# Arabidopsis thaliana Late embryogenesis abundant protein 46 (LEA46)

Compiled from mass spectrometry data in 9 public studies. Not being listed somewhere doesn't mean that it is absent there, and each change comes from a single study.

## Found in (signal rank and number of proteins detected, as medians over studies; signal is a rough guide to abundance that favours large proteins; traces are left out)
  dry seed | no. 54 of 2800 (1 study)
  seed | no. 230 of 1400 (3 studies, 21 to 310)
  leaf epidermis | no. 2100 of 3700 (1 study)

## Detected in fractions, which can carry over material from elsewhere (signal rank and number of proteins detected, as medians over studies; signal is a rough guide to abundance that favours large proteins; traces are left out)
  seed, monosomes | no. 99 of 6300 (1 study)
  seed, heat-stable proteome | no. 23 of 250 (1 study)
  seed, polysomes | no. 140 of 5300 (1 study)
  germinating seed, heat-stable proteome | no. 100 of 490 (1 study)

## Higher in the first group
  gnat7 knockout vs wild type [rosette leaves of 7-week-old Arabidopsis thaliana Col-0 plants grown in short days]: 3× (n=4)
  Cvi-0 vs Col-0, imbibed seeds, monosomal fraction [seeds of Arabidopsis thaliana accession Cvi-0 vs seeds of Arabidopsis thaliana accession Col-0]: 5.9× (n=3)
  Cvi-0 vs Col-0, imbibed seeds, polysomal fraction [seeds of Arabidopsis thaliana accession Cvi-0 vs seeds of Arabidopsis thaliana accession Col-0]: 13× (n=3)

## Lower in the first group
  YFP-AFP2 overexpression vs dwa1 dwa2 double mutant, both in dwa1 dwa2 background [dry seeds of Arabidopsis thaliana]: 2.1× (n=3)
  26 h vs 6 h after imbibition [seeds of Arabidopsis thaliana Col-0]: 2.3× (n=3)
  48 h vs 26 h after imbibition [seeds of Arabidopsis thaliana Col-0]: 22× (n=3)
  imbibed (48 h) vs after-ripened seeds, monosomal fraction [seeds of Arabidopsis thaliana accession Col-0]: 8.9× (n=3)
  imbibed (48 h) vs freshly harvested seeds, polysomal fraction [seeds of Arabidopsis thaliana accession Col-0]: 9.7× (n=3)
  72 h white light vs 0 h (etiolated) [whole seedlings of Arabidopsis thaliana Col-0 grown 3 days in the dark]: 3.1× (n=3)
  96 h white light vs 0 h (etiolated) [whole seedlings of Arabidopsis thaliana Col-0 grown 3 days in the dark]: 4.5× (n=3)